# PENK (Proenkephalin-A) in Macaca mulatta

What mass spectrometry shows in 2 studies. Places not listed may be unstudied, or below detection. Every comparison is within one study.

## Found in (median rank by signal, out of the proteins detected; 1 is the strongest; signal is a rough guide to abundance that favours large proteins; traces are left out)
• cerebrospinal fluid [rank 81 of 750 (1 study)]
• adrenal gland [rank 1600 of 7100 (1 study)]
• hypothalamus [rank 2100 of 6100 (1 study)]
• hippocampus [rank 4000 of 5800 (1 study)]